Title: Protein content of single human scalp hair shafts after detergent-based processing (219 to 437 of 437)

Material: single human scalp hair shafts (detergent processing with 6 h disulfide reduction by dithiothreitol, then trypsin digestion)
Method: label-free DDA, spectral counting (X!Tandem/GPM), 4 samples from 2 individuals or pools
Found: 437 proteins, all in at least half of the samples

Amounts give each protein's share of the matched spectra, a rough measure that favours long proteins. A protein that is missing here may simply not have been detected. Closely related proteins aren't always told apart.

rank	id	name	share (ppm)	found_in
219	CLIC3	Chloride intracellular channel protein 3	180	4/4
220	SFPQ	Splicing factor, proline- and glutamine-rich	180	4/4
221	YWHAB	14-3-3 protein beta/alpha	180	4/4
222	PHB1	Prohibitin 1	180	4/4
223	TUBB2B	Tubulin beta-2B chain	180	4/4
224	KRT17	Keratin, type I cytoskeletal 17	180	4/4
225	G6PD	Glucose-6-phosphate 1-dehydrogenase	180	4/4
226	ANXA1	Annexin A1	180	4/4
227	ARL8B	ADP-ribosylation factor-like protein 8B	180	3/4
228	EIF3A	Eukaryotic translation initiation factor 3 subunit A	180	4/4
229	ASS1	Argininosuccinate synthase	180	4/4
230	HNRNPA1	Heterogeneous nuclear ribonucleoprotein A1	170	4/4
231	TTN	Titin	170	2/4
232	DES	Desmin	170	2/4
233	SHC4	SHC-transforming protein 4	170	4/4
234	ENSP00000405573	GPI:p , glucose-6-phosphate isomerase	170	4/4
235	AKAP9	A-kinase anchor protein 9	170	3/4
236	TUBB	Tubulin beta chain	160	4/4
237	HSPA1L	Heat shock 70 kDa protein 1-like	160	4/4
238	PSAP	Prosaposin	150	4/4
239	XIRP2	Xin actin-binding repeat-containing protein 2	150	4/4
240	DSC3	Desmocollin-3	150	4/4
241	ENGASE	Cytosolic endo-beta-N-acetylglucosaminidase	150	3/4
242	MT-CO2	Cytochrome c oxidase subunit 2	150	4/4
243	RAN	GTP-binding nuclear protein Ran	150	3/4
244	ZC3H13	Zinc finger CCCH domain-containing protein 13	150	4/4
245	HSPA9	Stress-70 protein, mitochondrial	150	3/4
246	ECHDC1	Ethylmalonyl-CoA decarboxylase	150	4/4
247	ACAA1	3-ketoacyl-CoA thiolase, peroxisomal	150	4/4
248	ENSP00000447447	KRT74:p , keratin 74	150	4/4
249	RAB11A	Ras-related protein Rab-11A	150	3/4
250	PCBP1	Poly(rC)-binding protein 1	150	4/4
251	ENSP00000365347	DDX39B:p , DEAD (Asp-Glu-Ala-Asp) box polypeptide 39B	150	3/4
252	ATG9B	Autophagy-related protein 9B	150	4/4
253	H2AX	Histone H2AX	140	2/4
254	LGALS1	Galectin-1	140	3/4
255	SCLT1	Sodium channel and clathrin linker 1	130	2/4
256	PLXNB2	Plexin-B2	130	2/4
257	CXADR	Coxsackievirus and adenovirus receptor	120	4/4
258	HADHA	Trifunctional enzyme subunit alpha, mitochondrial	120	4/4
259	C1GALT1	Glycoprotein-N-acetylgalactosamine 3-beta-galactosyltransferase 1	120	4/4
260	ACTBL2	Beta-actin-like protein 2	120	4/4
261	NCOR1	Nuclear receptor corepressor 1	120	2/4
262	TYRP1	5,6-dihydroxyindole-2-carboxylic acid oxidase	120	2/4
263	CEP164	Centrosomal protein of 164 kDa	120	2/4
264	ZNF287	Zinc finger protein 287	120	2/4
265	DNASE1L2	Deoxyribonuclease-1-like 2	120	3/4
266	KRT23	Keratin, type I cytoskeletal 23	120	3/4
267	POTEF	POTE ankyrin domain family member F	120	3/4
268	IL1F10	Interleukin-1 family member 10	120	4/4
269	RAB7A	Ras-related protein Rab-7a	120	3/4
270	OTUB2	Ubiquitin thioesterase OTUB2	120	4/4
271	ENSP00000470615		120	4/4
272	S100A6	Protein S100-A6	120	4/4
273	LMNB2	Lamin-B2	120	3/4
274	PUS1	Pseudouridylate synthase 1 homolog	120	4/4
275	KRT76	Keratin, type II cytoskeletal 2 oral	120	4/4
276	FASN	Fatty acid synthase	120	4/4
277	ATP6V1A	V-type proton ATPase catalytic subunit A	120	4/4
278	NCKAP1	Nck-associated protein 1	120	4/4
279	SHROOM1	Protein Shroom1	120	4/4
280	ENSP00000482310	no protein information available	120	4/4
281	RBM14	RNA-binding protein 14	120	3/4
282	IDH2	Isocitrate dehydrogenase [NADP], mitochondrial	120	3/4
283	RPL13	Large ribosomal subunit protein eL13	120	3/4
284	MAP7	Ensconsin	120	3/4
285	RPS2	Small ribosomal subunit protein uS5	120	3/4
286	KRT4	Keratin, type II cytoskeletal 4	120	3/4
287	RPLP2	Large ribosomal subunit protein P2	120	2/4
288	ENSP00000357794	TCHH:p , trichohyalin [ Source: HGNC 11791 ]	120	2/4
289	ARHGEF16	Rho guanine nucleotide exchange factor 16	120	2/4
290	ENSP00000443475	TUBA1C:p , tubulin, alpha 1c	110	3/4
291	KRTAP13-1	Keratin-associated protein 13-1	110	4/4
292	ENSP00000452033		110	3/4
293	RPS20	Small ribosomal subunit protein uS10	110	4/4
294	EIF2S3B	Eukaryotic translation initiation factor 2 subunit 3B	110	4/4
295	ENSP00000253408	GFAP:p , glial fibrillary acidic protein	110	3/4
296	EFHD1	EF-hand domain-containing protein D1	110	4/4
297	CEP250	Centrosome-associated protein CEP250	110	2/4
298	ILVBL	2-hydroxyacyl-CoA lyase 2	110	2/4
299	PPME1	Protein phosphatase methylesterase 1	110	2/4
300	ENSP00000433203	TYK2:p , tyrosine kinase 2	110	2/4
301	RPLP0	Large ribosomal subunit protein uL10	110	2/4
302	FANCF	Fanconi anemia group F protein	94	2/4
303	GTF3C1	General transcription factor 3C polypeptide 1	94	2/4
304	KRT7	Keratin, type II cytoskeletal 7	93	3/4
305	ENSP00000418502		92	2/4
306	JAK3	Tyrosine-protein kinase JAK3	92	2/4
307	CNTRL	Centriolin	92	2/4
308	ATP6V1B1	V-type proton ATPase subunit B, kidney isoform	92	2/4
309	RBMX	RNA-binding motif protein, X chromosome	92	2/4
310	KRT9	Keratin, type I cytoskeletal 9	92	2/4
311	PARK7	Parkinson disease protein 7	91	3/4
312	YWHAG	14-3-3 protein gamma	91	3/4
313	H3-4	Histone H3.1t	90	3/4
314	UQCRC1	Cytochrome b-c1 complex subunit 1, mitochondrial	90	3/4
315	RPS9	Small ribosomal subunit protein uS4	89	3/4
316	MEMO1	Protein MEMO1	89	3/4
317	KDM5C	Lysine-specific demethylase 5C	89	3/4
318	CANX	Calnexin	88	3/4
319	IDH3A	Isocitrate dehydrogenase [NAD] subunit alpha, mitochondrial	88	4/4
320	ATP5PD	ATP synthase peripheral stalk subunit d, mitochondrial	88	4/4
321	RPS25	Small ribosomal subunit protein eS25	87	4/4
322	MTCH2	Mitochondrial carrier homolog 2	87	3/4
323	RTN4	Reticulon-4	87	4/4
324	FLNA	Filamin-A	87	3/4
325	SCARB2	Lysosome membrane protein 2	87	4/4
326	FBP1	Fructose-1,6-bisphosphatase 1	87	3/4
327	ARF1	ADP-ribosylation factor 1	87	4/4
328	MIF	Macrophage migration inhibitory factor	86	2/4
329	RIDA	2-iminobutanoate/2-iminopropanoate deaminase	86	2/4
330	H2BC3	Histone H2B type 1-B	86	2/4
331	COL1A1	Collagen alpha-1(I) chain	86	3/4
332	RPS3A	Small ribosomal subunit protein eS1	86	3/4
333	MYCBP2	E3 ubiquitin-protein ligase MYCBP2	86	3/4
334	RPS6	Small ribosomal subunit protein eS6	84	2/4
335	OTUD7B	OTU domain-containing protein 7B	63	2/4
336	ENSP00000338095	HNRNPC:p , heterogeneous nuclear ribonucleoprotein C (C1/C2)	63	2/4
337	METAP2	Methionine aminopeptidase 2	63	2/4
338	TPT1	Translationally-controlled tumor protein	63	2/4
339	ENSP00000455736	PKM:p , pyruvate kinase, muscle	63	2/4
340	CAPN12	Calpain-12	63	2/4
341	CTNNA1	Catenin alpha-1	63	2/4
342	USF3	Basic helix-loop-helix domain-containing protein USF3	63	2/4
343	ENSP00000398576	OGDH:p , oxoglutarate (alpha-ketoglutarate) dehydrogenase (lipoamide) [ Source: HGNC 8124 ]	62	4/4
344	CPT1A	Carnitine O-palmitoyltransferase 1, liver isoform	62	4/4
345	FIS1	Mitochondrial fission 1 protein	62	4/4
346	TEDC2	Tubulin epsilon and delta complex protein 2	62	4/4
347	ENSP00000339095	RPS7:p , ribosomal protein S7	62	4/4
348	COL16A1	Collagen alpha-1(XVI) chain	62	3/4
349	PPP1CB	Serine/threonine-protein phosphatase PP1-beta catalytic subunit	62	3/4
350	ENSP00000386756	ANXA4:p , annexin A4	62	3/4
351	SLC25A3	Solute carrier family 25 member 3	62	4/4
352	FH	Fumarate hydratase, mitochondrial	62	4/4
353	TUBA3E	Tubulin alpha-3E chain	62	4/4
354	ENSP00000398526	Bardet-Biedl syndrome 1 protein	62	2/4
355	EYS	Protein eyes shut homolog	62	2/4
356	CDH1	Cadherin-1	62	2/4
357	ENSP00000422029		62	2/4
358	TUBB1	Tubulin beta-1 chain	60	4/4
359	ENSP00000421584		60	3/4
360	HIP1R	Huntingtin-interacting protein 1-related protein	60	4/4
361	IGFN1	Immunoglobulin-like and fibronectin type III domain-containing protein 1	60	3/4
362	GOT2	Aspartate aminotransferase, mitochondrial	60	4/4
363	TAGLN2	Transgelin-2	60	3/4
364	RAB14	Ras-related protein Rab-14	60	3/4
365	HADHB	Trifunctional enzyme subunit beta, mitochondrial	60	3/4
366	TSPOAP1	Peripheral-type benzodiazepine receptor-associated protein 1	60	3/4
367	ICE1	Little elongation complex subunit 1	59	3/4
368	HSP90AB1	Heat shock protein HSP 90-beta	59	3/4
369	C1QBP	Complement component 1 Q subcomponent-binding protein, mitochondrial	59	3/4
370	PPIB	Peptidyl-prolyl cis-trans isomerase B	58	2/4
371	ENSP00000421592	ALYREF:p , Aly/REF export factor	58	2/4
372	ZMYM3	Zinc finger MYM-type protein 3	58	2/4
373	S100A11	Protein S100-A11	58	2/4
374	TLN1	Talin-1	58	2/4
375	PRPSAP2	Phosphoribosyl pyrophosphate synthase-associated protein 2	58	2/4
376	RHOA	Transforming protein RhoA	57	3/4
377	SHMT2	Serine hydroxymethyltransferase, mitochondrial	57	3/4
378	FAM135A	Protein FAM135A	57	3/4
379	H1-0	Histone H1.0	57	3/4
380	KRTAP9-8	Keratin-associated protein 9-8	56	2/4
381	KRTAP10-9	Keratin-associated protein 10-9	56	2/4
382	COL5A2	Collagen alpha-2(V) chain	56	2/4
383	RPL18	Large ribosomal subunit protein eL18	56	2/4
384	ATP5F1D	ATP synthase F(1) complex subunit delta, mitochondrial	56	2/4
385	GJA1	Gap junction alpha-1 protein	56	2/4
386	ENSP00000336927	ALDOA:p , aldolase A, fructose-bisphosphate	56	2/4
387	MCM5	DNA replication licensing factor MCM5	56	2/4
388	DNMT1	DNA (cytosine-5)-methyltransferase 1	56	2/4
389	CHRNB2	Neuronal acetylcholine receptor subunit beta-2	56	2/4
390	GM2A	Ganglioside GM2 activator	56	2/4
391	S100A8	Protein S100-A8	56	2/4
392	ENSP00000446779	CS:p , citrate synthase [ Source: HGNC 2422 ]	56	2/4
393	YWHAQ	14-3-3 protein theta	31	2/4
394	DYNC1H1	Cytoplasmic dynein 1 heavy chain 1	31	2/4
395	MYH14	Myosin-14	31	2/4
396	ATR	Serine/threonine-protein kinase ATR	31	2/4
397	GOLGA6L2	Golgin subfamily A member 6-like protein 2	31	2/4
398	SAMD14	Sterile alpha motif domain-containing protein 14	31	2/4
399	PRRC2A	Protein PRRC2A	31	2/4
400	FAM83H	Protein FAM83H	31	2/4
401	RNF39	RING finger protein 39	31	2/4
402	AUTS2	Autism susceptibility gene 2 protein	31	2/4
403	ENSP00000254636	IMMT:p , inner membrane protein, mitochondrial	31	2/4
404	EIF2S2	Eukaryotic translation initiation factor 2 subunit 2	31	2/4
405	NIPSNAP1	Protein NipSnap homolog 1	31	2/4
406	DUSP23	Dual specificity protein phosphatase 23	31	2/4
407	SEC23B	Protein transport protein Sec23B	31	2/4
408	AHCY	Adenosylhomocysteinase	31	2/4
409	HNRNPCL1	Heterogeneous nuclear ribonucleoprotein C-like 1	31	2/4
410	JAK2	Tyrosine-protein kinase JAK2	31	2/4
411	TASOR2	Protein TASOR 2	31	2/4
412	HK1	Hexokinase-1	31	2/4
413	ENSP00000381872		31	2/4
414	CIITA	MHC class II transactivator	29	2/4
415	TUBA1A	Tubulin alpha-1A chain	29	2/4
416	DCTN2	Dynactin subunit 2	29	2/4
417	MUC16	Mucin-16	29	2/4
418	SDHB	Succinate dehydrogenase [ubiquinone] iron-sulfur subunit, mitochondrial	29	2/4
419	UBR4	E3 ubiquitin-protein ligase UBR4	29	2/4
420	ENSP00000358106	PREP:p , prolyl endopeptidase [ Source: HGNC 9358 ]	29	2/4
421	BCAP31	B-cell receptor-associated protein 31	29	2/4
422	EPPK1	Epiplakin	29	2/4
423	HSPA1A	Heat shock 70 kDa protein 1A	29	2/4
424	ACTN1	Alpha-actinin-1	28	2/4
425	PKM	Pyruvate kinase PKM	28	2/4
426	HNRNPA3	Heterogeneous nuclear ribonucleoprotein A3	28	2/4
427	H2AC14	Histone H2A type 1-J	28	2/4
428	TRPM6	Transient receptor potential cation channel subfamily M member 6	28	2/4
429	RASSF1	Ras association domain-containing protein 1	28	2/4
430	RNH1	Ribonuclease inhibitor	28	2/4
431	ABCA4	Retinal-specific phospholipid-transporting ATPase ABCA4	28	2/4
432	CROCC	Rootletin	28	2/4
433	F11R	Junctional adhesion molecule A	28	2/4
434	HNRNPM	Heterogeneous nuclear ribonucleoprotein M	28	2/4
435	RPL28	Large ribosomal subunit protein eL28	28	2/4
436	CUL3	Cullin-3	28	2/4
437	ENSP00000403057		28	2/4